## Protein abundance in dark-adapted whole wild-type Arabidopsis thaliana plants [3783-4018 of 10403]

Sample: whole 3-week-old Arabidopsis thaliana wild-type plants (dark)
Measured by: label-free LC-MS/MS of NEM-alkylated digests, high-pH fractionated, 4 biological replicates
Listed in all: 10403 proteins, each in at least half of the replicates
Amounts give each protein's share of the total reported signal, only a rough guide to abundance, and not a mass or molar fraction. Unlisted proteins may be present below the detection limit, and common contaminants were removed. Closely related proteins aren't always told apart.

| Rank | Symbol | Accession | Description | Amount (ppm) | Found in |
| --- | --- | --- | --- | --- | --- |
| 3783 | At2g43590 | O24658 | Endochitinase At2g43590 | 24 | 4/4 |
| 3784 | NMT3 | Q9C6B9 | Phosphoethanolamine N-methyltransferase 3 | 24 | 4/4 |
| 3785 | SAT3 | Q39218 | Serine acetyltransferase 3, mitochondrial | 24 | 4/4 |
| 3786 | At1g14300 | F4HUI7 | Protein HGH1 homolog | 24 | 4/4 |
| 3787 | At1g72165/T9N14_2 | Q8GWC7 | MICOS complex subunit, putative (DUF543) | 24 | 4/4 |
| 3788 | rpoA | P56762 | DNA-directed RNA polymerase subunit alpha | 24 | 4/4 |
| 3789 | VSR4 | Q56ZQ3 | Vacuolar-sorting receptor 4 | 24 | 4/4 |
| 3790 | MDF20.5 | Q9FM77 | Isopentenyl-diphosphate delta-isomerase | 24 | 4/4 |
| 3791 | PYRE-F | Q42586 | Uridine 5'-monophosphate synthase | 24 | 4/4 |
| 3792 | ABCG42 | A0A1P8B7N9 | ABC-2 and Plant PDR ABC-type transporter family protein | 24 | 4/4 |
| 3793 | At1g74320 | Q8L518 | Probable choline kinase 2 | 24 | 4/4 |
| 3794 | At3g63000 | Q9LYC2 | NPL4-like protein 1 | 24 | 4/4 |
| 3795 | MDAR4 | Q9LK94 | Monodehydroascorbate reductase 4, peroxisomal | 24 | 4/4 |
| 3796 | TDX | Q8VWG7 | TPR repeat-containing thioredoxin TDX | 24 | 4/4 |
| 3797 | VETH3 | A0A1P8AVP2 | Filament-like protein (DUF869) | 24 | 4/4 |
| 3798 | At5g38930 | Q9FMA9 | Germin-like protein subfamily 1 member 10 | 24 | 4/4 |
| 3799 | FAAH | Q7XJJ7 | Fatty acid amide hydrolase | 24 | 4/4 |
| 3800 | At2g27385 | F4IFT4 | Pollen Ole e 1 allergen and extensin family protein | 24 | 4/4 |
| 3801 | OVA1 | Q9M2T9 | Methionine--tRNA ligase, chloroplastic/mitochondrial | 24 | 4/4 |
| 3802 | At5g66290 | Q9FH60 | BLOC-1-related complex subunit 5 | 24 | 4/4 |
| 3803 | TIC22L | F4J469 | Protein TIC 22-like, chloroplastic | 24 | 4/4 |
| 3804 | At2g34357 | F4IHU8 | ARM repeat superfamily protein | 24 | 4/4 |
| 3805 | At1g35220 | F4HYA7 | FAM91 carboxy-terminus protein | 24 | 4/4 |
| 3806 | At4g11160 | F4JN96 | Translation initiation factor 2, small GTP-binding protein | 24 | 4/4 |
| 3807 | ERD3 | Q94II3 | Probable methyltransferase PMT21 | 24 | 4/4 |
| 3808 | AITR3 | Q9FKS7 | Emb|CAB62340.1 | 24 | 4/4 |
| 3809 | At3g11800 | Q94AI8 | Expp1 protein | 24 | 4/4 |
| 3810 | At1g28660 | Q9FPE4 | GDSL esterase/lipase At1g28660 | 24 | 4/4 |
| 3811 | NOT11 | B4F7N8 | CCR4-NOT transcription complex subunit 11 | 24 | 4/4 |
| 3812 | TUBG1 | P38557 | Tubulin gamma-1 chain | 24 | 4/4 |
| 3813 | AT2G33180 | O49317 | Uncharacterized protein At2g33180 | 24 | 4/4 |
| 3814 | At3g18640 | Q9LIH5 | Zinc finger CCCH domain-containing protein 38 | 24 | 4/4 |
| 3815 | MMS19 | Q0WVF8 | MMS19 nucleotide excision repair protein homolog | 24 | 4/4 |
| 3816 | ENAP1 | Q8VZI9 | Trihelix transcription factor ENAP1 | 24 | 4/4 |
| 3817 | DIM | Q39085 | Delta(24)-sterol reductase | 24 | 4/4 |
| 3818 | At1g17620 | Q9LNP3 | At1g17620/F11A6_23 | 24 | 4/4 |
| 3819 | ILL2 | P54970 | IAA-amino acid hydrolase ILR1-like 2 | 24 | 4/4 |
| 3820 | RPL24C | O22165 | Probable ribosome biogenesis protein RLP24 | 24 | 4/4 |
| 3821 | COX15 | Q9FKT8 | Heme A synthase COX15 | 24 | 4/4 |
| 3822 | At3g29185 | F4J1U2 | Glutamate NMDA receptor subunit epsilon-1, putative (DUF3598) | 24 | 4/4 |
| 3823 | At1g64500 | Q9SGW5 | F1N19.7 | 24 | 4/4 |
| 3824 | MBD2 | Q8LA53 | Methyl-CpG-binding domain-containing protein 2 | 24 | 4/4 |
| 3825 | At1g61850 | A0A2H1ZEE1 | Phospholipase A I-like protein | 24 | 4/4 |
| 3826 | At5g27990 | Q8L9R4 | At5g27990 | 24 | 4/4 |
| 3827 | KNAT4 | P48001 | Homeobox protein knotted-1-like 4 | 23 | 4/4 |
| 3828 | FOX1 | Q9FZC4 | Berberine bridge enzyme-like 3 | 23 | 4/4 |
| 3829 | RBX1A | Q940X7 | RING-box protein 1a | 23 | 4/4 |
| 3830 | PLC2 | Q39033 | Phosphoinositide phospholipase C 2 | 23 | 4/4 |
| 3831 | DL3860C | A0A1P8B527 | Adenylyl cyclase | 23 | 4/4 |
| 3832 | MAP1C | Q9FV51 | Methionine aminopeptidase 1C, chloroplastic/mitochondrial | 23 | 4/4 |
| 3833 | CSI1 | F4IIM1 | Protein CELLULOSE SYNTHASE INTERACTIVE 1 | 23 | 4/4 |
| 3834 | AOC4 | Q93ZC5 | Allene oxide cyclase 4, chloroplastic | 23 | 4/4 |
| 3835 | NUDT1 | Q9CA40 | Nudix hydrolase 1 | 23 | 4/4 |
| 3836 | ndhH | P56753 | NAD(P)H-quinone oxidoreductase subunit H, chloroplastic | 23 | 4/4 |
| 3837 | VAMP724 | A0A2H1ZEN2 | Vesicle-associated membrane protein 724 | 23 | 4/4 |
| 3838 | At2g05310 | Q9SJ31 | Expressed protein | 23 | 4/4 |
| 3839 | AIM1 | Q9ZPI6 | Peroxisomal fatty acid beta-oxidation multifunctional protein AIM1 | 23 | 4/4 |
| 3840 | ACLA-1 | Q9SGY2 | ATP-citrate synthase alpha chain protein 1 | 23 | 4/4 |
| 3841 | PUB1 | Q9LF41 | Probable ubiquitin conjugation factor E4 | 23 | 4/4 |
| 3842 | EMB2768 | Q9M876 | Tyrosine--tRNA ligase, chloroplastic/mitochondrial | 23 | 4/4 |
| 3843 | At3g52990 | Q94KE3 | Pyruvate kinase | 23 | 4/4 |
| 3844 | At1g35780 | Q9LP18 | At1g35780/F14D7_9 | 23 | 4/4 |
| 3845 | At4g35360 | Q8W4Q1 | At4g35360/F23E12_80 | 23 | 4/4 |
| 3846 | AGM1 | Q9C7F9 | Arabinogalactan O-methyltransferase 1 | 23 | 4/4 |
| 3847 | At2g37500 | Q9ZUR7 | Arginine biosynthesis bifunctional protein ArgJ, chloroplastic | 23 | 4/4 |
| 3848 | EML1 | Q9C7C4 | Protein EMSY-LIKE 1 | 23 | 4/4 |
| 3849 | CYP97B3 | O23365 | Cytochrome P450 97B3, chloroplastic | 23 | 4/4 |
| 3850 | SWO1 | F4JP43 | Protein SWOLLEN 1 | 23 | 4/4 |
| 3851 | At3g45190 | A0A1I9LLZ2 | SIT4 phosphatase-associated family protein | 23 | 4/4 |
| 3852 | PUX9 | Q4V3D3 | Plant UBX domain-containing protein 9 | 23 | 4/4 |
| 3853 | IQD28 | Q8GZ87 | Protein IQ-DOMAIN 28 | 23 | 4/4 |
| 3854 | PTAC14 | Q84JF5 | Protein PLASTID TRANSCRIPTIONALLY ACTIVE 14 | 23 | 4/4 |
| 3855 | At3g12640 | A0A1I9LMT6 | RNA binding (RRM/RBD/RNP motifs) family protein | 23 | 4/4 |
| 3856 | At5g45670 | Q9FK75 | GDSL esterase/lipase At5g45670 | 23 | 4/4 |
| 3857 | hcf243 | Q9LIM5 | Chloroplast protein HCF243 | 23 | 4/4 |
| 3858 | At2g27060 | A0A1P8AXJ9 | Leucine-rich repeat protein kinase family protein | 23 | 4/4 |
| 3859 | BRR2C | Q9FNQ1 | DExH-box ATP-dependent RNA helicase DExH14 | 23 | 4/4 |
| 3860 | NS1 | A0A1P8B3X2 | asparagine--tRNA ligase | 23 | 4/4 |
| 3861 | CSLD3 | Q9M9M4 | Cellulose synthase-like protein D3 | 23 | 4/4 |
| 3862 | THO2 | A0A178W886 | THO complex subunit 2 | 23 | 4/4 |
| 3863 | At2g27500 | Q9ZQG9 | Glucan endo-1,3-beta-glucosidase 14 | 23 | 4/4 |
| 3864 | FBA4 | F4KGQ0 | Fructose-bisphosphate aldolase 4, cytosolic | 23 | 4/4 |
| 3865 | VRN1 | A0A1I9LQ83 | AP2/B3-like transcriptional factor family protein | 23 | 4/4 |
| 3866 | PERK15 | Q9C821 | Proline-rich receptor-like protein kinase PERK15 | 23 | 4/4 |
| 3867 | VAMP711 | O49377 | Vesicle-associated membrane protein 711 | 23 | 4/4 |
| 3868 | CHI | O24603 | Endochitinase CHI | 23 | 4/4 |
| 3869 | SKS4 | O65449 | At4g22010 | 23 | 4/4 |
| 3870 | HEMG2 | A0A1P8BE58 | Protoporphyrinogen oxidase | 23 | 4/4 |
| 3871 | PER3 | O23044 | Peroxidase 3 | 23 | 4/4 |
| 3872 | MCI2.1 | Q9FII8 | P-loop containing nucleoside triphosphate hydrolases superfamily protein | 23 | 4/4 |
| 3873 | FOLD4 | O65271 | Bifunctional protein FolD 4, chloroplastic | 23 | 4/4 |
| 3874 | At5g28830 | F4KA19 | Calcium-binding EF hand family protein | 23 | 4/4 |
| 3875 | AT1G12650 | Q8W1E4 | rRNA biogenesis protein RRP36 | 23 | 4/4 |
| 3876 | At1g07040 | Q9LMJ7 | 2-oxoadipate dioxygenase/decarboxylase, chloroplastic | 23 | 4/4 |
| 3877 | SBT35 | A0A1P8ASH5 | Subtilase family protein | 23 | 4/4 |
| 3878 | At4g17616 | B3H672 | Pentatricopeptide repeat-containing protein At4g17616 | 23 | 4/4 |
| 3879 | At1g77800 | A0A1P8APU9 | PHD finger family protein | 23 | 4/4 |
| 3880 | AR401 | Q9C9M1 | Protein-lysine N-methyltransferase At1g66680 | 23 | 4/4 |
| 3881 | DAP1 | Q9LST0 | AT5g60160/f15l12_20 | 23 | 4/4 |
| 3882 | At4g26800 | A0A1P8B6V5 | Pentatricopeptide repeat (PPR) superfamily protein | 23 | 4/4 |
| 3883 | At1g55840 | Q8W580 | At1g55840/F14J16_2 | 23 | 4/4 |
| 3884 | At5g48335 | Q6AWV7 | At5g48335 | 23 | 4/4 |
| 3885 | 4CLL7 | Q9M0X9 | 4-coumarate--CoA ligase-like 7 | 23 | 4/4 |
| 3886 | XRCC4 | Q682V0 | DNA repair protein XRCC4 | 23 | 4/4 |
| 3887 | At3g12760 | Q9LTV9 | Defective in cullin neddylation protein | 23 | 4/4 |
| 3888 | orf03 | Q38955 | Orf03 protein | 23 | 4/4 |
| 3889 | G6PD6 | Q9FJI5 | Glucose-6-phosphate 1-dehydrogenase 6, cytoplasmic | 23 | 4/4 |
| 3890 | MSI4 | O22607 | WD-40 repeat-containing protein MSI4 | 23 | 4/4 |
| 3891 | At1g32730 | Q9LPJ1 | Electron carrier/iron ion-binding protein | 23 | 4/4 |
| 3892 | MBK5.18 | F4KAT5 | Zinc ion binding / DNA binding protein | 23 | 3/4 |
| 3893 | FLA10 | Q9LZX4 | Fasciclin-like arabinogalactan protein 10 | 23 | 4/4 |
| 3894 | TIP1-1 | P25818 | Aquaporin TIP1-1 | 23 | 4/4 |
| 3895 | RAF1.2 | Q9SR19 | Rubisco accumulation factor 1.2, chloroplastic | 23 | 4/4 |
| 3896 | PUR7 | P38025 | Phosphoribosylaminoimidazole-succinocarboxamide synthase, chloroplastic | 23 | 4/4 |
| 3897 | SRF7 | F4JFU7 | STRUBBELIG-receptor family 7 | 23 | 4/4 |
| 3898 | MVP1 | Q7XA74 | Inactive GDSL esterase/lipase-like protein 25 | 23 | 4/4 |
| 3899 | CBSCBSPB3 | Q9LF97 | CBS domain-containing protein CBSCBSPB3 | 23 | 4/4 |
| 3900 | At1g21000 | Q93V70 | At1g21000/F9H16_1 | 23 | 4/4 |
| 3901 | CHMP1A | Q8LE58 | ESCRT-related protein CHMP1A | 23 | 4/4 |
| 3902 | AT3G52170 | Q8L641 | DNA binding protein | 23 | 4/4 |
| 3903 | RHM2 | Q9LPG6 | Trifunctional UDP-glucose 4,6-dehydratase/UDP-4-keto-6-deoxy-D-glucose 3,5-epimerase/UDP-4-keto-L-rhamnose-reductase RHM2 | 23 | 4/4 |
| 3904 | TBL16 | F4K5L5 | Protein trichome birefringence-like 16 | 23 | 4/4 |
| 3905 | GCD1 | Q9LVA9 | Small ribosomal subunit protein mS75 | 23 | 4/4 |
| 3906 | At5g66720 | Q9LVQ8 | Probable protein phosphatase 2C 80 | 23 | 4/4 |
| 3907 | PER50 | Q43731 | Peroxidase 50 | 23 | 4/4 |
| 3908 | TUBB9 | P29517 | Tubulin beta-9 chain | 23 | 4/4 |
| 3909 | FTSH12 | Q9SAJ3 | ATP-dependent zinc metalloprotease FTSH 12, chloroplastic | 23 | 4/4 |
| 3910 | AED1 | Q9LEW3 | Aspartyl protease AED1 | 23 | 4/4 |
| 3911 | VLN2 | O81644 | Villin-2 | 23 | 4/4 |
| 3912 | MAP70.4 | Q9LQU7 | Microtubule-associated protein 70-4 | 23 | 4/4 |
| 3913 | T11I11.160 | Q9SW43 | AT4g34920/F11I11_160 | 23 | 4/4 |
| 3914 | UGT78D3 | Q9LFK0 | UDP-glycosyltransferase 78D3 | 23 | 4/4 |
| 3915 | GAPCP1 | Q9SAJ6 | Glyceraldehyde-3-phosphate dehydrogenase GAPCP1, chloroplastic | 23 | 4/4 |
| 3916 | MNC17.5 | Q9FIG0 | Elongin-C | 23 | 4/4 |
| 3917 | At3g60370 | A0A1I9LRJ6 | peptidylprolyl isomerase | 23 | 4/4 |
| 3918 | At5g24830 | Q8L6Y3 | Pentatricopeptide repeat-containing protein At5g24830 | 23 | 4/4 |
| 3919 | PATL4 | Q94C59 | Patellin-4 | 23 | 4/4 |
| 3920 | SWI3C | Q9XI07 | SWI/SNF complex subunit SWI3C | 23 | 4/4 |
| 3921 | AGD4 | A0A1P8AMD8 | ADP-ribosylation factor GTPase-activating protein | 23 | 4/4 |
| 3922 | RPL2-N | P93311 | Large ribosomal subunit protein uL2mz, N-terminal part | 23 | 4/4 |
| 3923 | VSP2 | O82122 | Vegetative storage protein 2 | 23 | 4/4 |
| 3924 | MYH9.10 | F4KFD4 | Protein kinase family protein | 23 | 4/4 |
| 3925 | At1g27100 | Q0WQH3 | Actin cross-linking protein | 23 | 4/4 |
| 3926 | SMO4 | F4IH36 | Ribosome biogenesis protein NOP53 | 23 | 4/4 |
| 3927 | LARP6A | Q94A38 | La-related protein 6A | 23 | 4/4 |
| 3928 | CKS2 | Q9SJJ5 | Cyclin-dependent kinases regulatory subunit 2 | 23 | 3/4 |
| 3929 | At1g32220 | Q9FVR6 | Uncharacterized protein At1g32220, chloroplastic | 23 | 4/4 |
| 3930 | AGAL2 | Q8RX86 | Alpha-galactosidase 2 | 23 | 4/4 |
| 3931 | At3g13860 | Q93ZM7 | Chaperonin CPN60-like 2, mitochondrial | 22 | 4/4 |
| 3932 | RH21 | P93008 | DEAD-box ATP-dependent RNA helicase 21 | 22 | 4/4 |
| 3933 | ACX1 | O65202 | Peroxisomal acyl-coenzyme A oxidase 1 | 22 | 4/4 |
| 3934 | P5CSA | P54887 | Delta-1-pyrroline-5-carboxylate synthase A | 22 | 4/4 |
| 3935 | SCPL27 | Q9SFB5 | Serine carboxypeptidase-like 27 | 22 | 4/4 |
| 3936 | At3g56210 | F4IZD3 | ARM repeat superfamily protein | 22 | 4/4 |
| 3937 | ABCB6 | A0A1P8AZ84 | p-glycoprotein 6 | 22 | 4/4 |
| 3938 | T1E3_120 | Q9LZ21 | Duplicated homeodomain-like superfamily protein | 22 | 4/4 |
| 3939 | KEA2 | O65272 | K(+) efflux antiporter 2, chloroplastic | 22 | 4/4 |
| 3940 | PTAC10 | F4JF21 | Protein PLASTID TRANSCRIPTIONALLY ACTIVE 10 | 22 | 4/4 |
| 3941 | ACX2 | O65201 | Acyl-coenzyme A oxidase 2, peroxisomal | 22 | 4/4 |
| 3942 | At2g35605/T20F21.29 | Q93W30 | Expressed protein | 22 | 4/4 |
| 3943 | PEX19-2 | Q94EI3 | Peroxisome biogenesis protein 19-2 | 22 | 4/4 |
| 3944 | At1g19130 | Q8GYZ3 | RmlC-like jelly roll fold protein | 22 | 4/4 |
| 3945 | VSP1 | O49195 | Vegetative storage protein 1 | 22 | 4/4 |
| 3946 | At5g18400 | Q8L7Z3 | Anamorsin homolog | 22 | 4/4 |
| 3947 | At3g60930 | Q9LEX8 | Uncharacterized protein At3g60930, chloroplastic | 22 | 4/4 |
| 3948 | ARO2 | Q9FKW5 | Armadillo repeat only 2 | 22 | 4/4 |
| 3949 | APE1 | Q2HIR7 | Acclimation of photosynthesis to environment | 22 | 4/4 |
| 3950 | ECT5 | A0A1I9LTL9 | Evolutionarily conserved C-terminal region 5 | 22 | 4/4 |
| 3951 | At5g03900 | Q8GW20 | Uncharacterized protein At5g03900, chloroplastic | 22 | 4/4 |
| 3952 | RPI2 | Q9ZU38 | Probable ribose-5-phosphate isomerase 2 | 22 | 4/4 |
| 3953 | At1g50380 | A0A1P8ATN7 | Prolyl endopeptidase | 22 | 4/4 |
| 3954 | PIP5K9 | Q8L850 | Phosphatidylinositol 4-phosphate 5-kinase 9 | 22 | 4/4 |
| 3955 | At2g26790 | O81028 | Pentatricopeptide repeat-containing protein At2g26790, mitochondrial | 22 | 4/4 |
| 3956 | RBL10 | F4ICF4 | RHOMBOID-like protein 10, chloroplastic | 22 | 4/4 |
| 3957 | AT2G44525 | Q8RUX8 | NADH dehydrogenase [ubiquinone] 1 alpha subcomplex assembly factor 3 | 22 | 4/4 |
| 3958 | CRK29 | Q8S9L6 | Cysteine-rich receptor-like protein kinase 29 | 22 | 4/4 |
| 3959 | VIP2 | F4HQA1 | Protein PAF1 homolog | 22 | 4/4 |
| 3960 | At5g46420 | Q9FHG3 | 16S rRNA processing protein RimM family | 22 | 4/4 |
| 3961 | At1g07750 | Q9LQQ3 | At1g07750/F24B9_13 | 22 | 4/4 |
| 3962 | RPS15AE | Q9M0E0 | Small ribosomal subunit protein uS8my | 22 | 4/4 |
| 3963 | HISN6A | B9DHD3 | Histidinol-phosphate aminotransferase 1, chloroplastic | 22 | 4/4 |
| 3964 | F9D16.290 | Q9SUP5 | Pectin lyase-like superfamily protein | 22 | 4/4 |
| 3965 | At1g56145 | A0A1P8ANE5 | Leucine-rich repeat transmembrane protein kinase | 22 | 4/4 |
| 3966 | At1g71070 | Q9C9A1 | At1g71070/F23N20_6 | 22 | 4/4 |
| 3967 | ATDAD1 | A0A1P8AMW1 | Dolichyl-diphosphooligosaccharide--protein glycosyltransferase subunit DAD1 | 22 | 4/4 |
| 3968 | AUG1 | F4IK01 | AUGMIN subunit 1 | 22 | 4/4 |
| 3969 | OVA2 | F4K4Q2 | isoleucine--tRNA ligase | 22 | 4/4 |
| 3970 | HAG2 | Q9FJT8 | Histone acetyltransferase type B catalytic subunit | 22 | 4/4 |
| 3971 | At5g09770 | Q8LD39 | At5g09770 | 22 | 4/4 |
| 3972 | SWIB5 | Q9C504 | At1g31760 | 22 | 4/4 |
| 3973 | SQS1 | P53799 | Squalene synthase 1 | 22 | 4/4 |
| 3974 | COX6A | Q9T070 | Cytochrome c oxidase subunit 6a, mitochondrial | 22 | 4/4 |
| 3975 | KPHMT1 | O82357 | 3-methyl-2-oxobutanoate hydroxymethyltransferase 1, mitochondrial | 22 | 4/4 |
| 3976 | PIRL9 | Q8VYG9 | Plant intracellular Ras-group-related LRR protein 9 | 22 | 4/4 |
| 3977 | GPA1 | P18064 | Guanine nucleotide-binding protein alpha-1 subunit | 22 | 4/4 |
| 3978 | MENB | Q8GYN9 | 1,4-dihydroxy-2-naphthoyl-CoA synthase, peroxisomal | 22 | 4/4 |
| 3979 | EP3 | Q9M2U5 | Endochitinase EP3 | 22 | 4/4 |
| 3980 | At5g28040 | F4K5T4 | Probable transcription factor At5g28040 | 22 | 4/4 |
| 3981 | FAMT | Q9FYC4 | Farnesoic acid carboxyl-O-methyltransferase | 22 | 4/4 |
| 3982 | RPS2D | Q9SCM3 | Small ribosomal subunit protein uS5w | 22 | 4/4 |
| 3983 | GIP1L | A4FVR1 | GBF-interacting protein 1-like | 22 | 4/4 |
| 3984 | HACL | Q9LF46 | 2-hydroxyacyl-CoA lyase | 22 | 4/4 |
| 3985 | MAF19.5 | Q9FNR0 | Emb|CAB62613.1 | 22 | 4/4 |
| 3986 | RPN3B | Q9LQR8 | 26S proteasome non-ATPase regulatory subunit 3 homolog B | 22 | 4/4 |
| 3987 | At1g33780 | Q8W467 | Electron transporter, putative (DUF179) | 22 | 4/4 |
| 3988 | At1g45688 | Q9C636 | Transmembrane protein | 22 | 4/4 |
| 3989 | FEY | F4JJR8 | Dehydrogenase/reductase SDR family member FEY | 22 | 4/4 |
| 3990 | At1g65900 | Q94A98 | At1g65900/F12P19_7 | 22 | 4/4 |
| 3991 | At1g80930 | Q9SAG7 | At1g80930/F23A5_23 | 22 | 4/4 |
| 3992 | At3g58600 | Q84WV7 | Adaptin ear-binding coat-associated protein 1 NECAP-1 | 22 | 4/4 |
| 3993 | At1g36280 | Q8GUN7 | Adenylosuccinate lyase | 22 | 4/4 |
| 3994 | PIMT1 | A0A1I9LP18 | Protein-L-isoaspartate O-methyltransferase | 22 | 4/4 |
| 3995 | LAP2 | Q944P7 | Leucine aminopeptidase 2, chloroplastic | 22 | 4/4 |
| 3996 | CYP71A24 | F4JDX0 | Cytochrome P450, family 71, subfamily A, polypeptide 24 | 22 | 4/4 |
| 3997 | F26O13.150 | Q9SCZ8 | AT3g51510/F26O13_150 | 22 | 4/4 |
| 3998 | F3A4.70 | Q9SN19 | At3g49990 | 22 | 4/4 |
| 3999 | AT2G39725 | Q8VZU1 | Expressed protein | 22 | 4/4 |
| 4000 | GC1 | Q8S8N9 | Golgin candidate 1 | 22 | 4/4 |
| 4001 | AT1G56660 | Q9FXB5 | F25P12.91 protein | 22 | 4/4 |
| 4002 | NHL1 | Q9SRN0 | NDR1/HIN1-like protein 1 | 22 | 4/4 |
| 4003 | RH27 | Q9SB89 | DEAD-box ATP-dependent RNA helicase 27 | 22 | 4/4 |
| 4004 | IGMT5 | Q9SRD4 | Indole glucosinolate O-methyltransferase 5 | 22 | 4/4 |
| 4005 | MORF5 | Q9C7Y2 | Multiple organellar RNA editing factor 5, chloroplastic/mitochondrial | 22 | 4/4 |
| 4006 | AT1G09290 | Q7XBQ8 | Uncharacterized protein At1g09290 | 22 | 4/4 |
| 4007 | RH6 | Q94BV4 | DEAD-box ATP-dependent RNA helicase 6 | 22 | 4/4 |
| 4008 | At5g05960 | Q8LBY9 | At5g05960 | 22 | 3/4 |
| 4009 | At2g47410 | A0A178W3E8 | WD40 domain-containing protein | 22 | 4/4 |
| 4010 | At2g19870 | Q8W497 | rRNA methyltransferase 1, mitochondrial | 22 | 4/4 |
| 4011 | AT3G04820 | Q5XVC2 | Pseudouridine synthase family protein | 22 | 4/4 |
| 4012 | SSL4 | Q9SD07 | Protein STRICTOSIDINE SYNTHASE-LIKE 4 | 22 | 4/4 |
| 4013 | PER15 | Q9SI16 | Peroxidase 15 | 22 | 4/4 |
| 4014 | NUDT14 | Q9SZ63 | Nudix hydrolase 14, chloroplastic | 22 | 4/4 |
| 4015 | BPP1 | Q494P4 | At2g40070 | 22 | 4/4 |
| 4016 | MPK3 | Q39023 | Mitogen-activated protein kinase 3 | 22 | 4/4 |
| 4017 | RABG3F | Q9LS94 | Ras-related protein RABG3f | 22 | 4/4 |
| 4018 | WAVH2 | Q0WQX9 | Probable E3 ubiquitin-protein ligase WAVH2 | 22 | 4/4 |